Felis catus Aminotransferase class I/classII large domain-containing protein (GCAT)

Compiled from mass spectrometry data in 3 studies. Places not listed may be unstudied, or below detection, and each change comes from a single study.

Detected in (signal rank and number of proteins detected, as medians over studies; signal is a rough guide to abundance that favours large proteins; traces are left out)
* renal medulla — #460 of 2400 (1 study)
* renal cortex — #580 of 2600 (1 study)
* heart — #280 of 530 (1 study)
* oocytes — #820 of 3200 (1 study)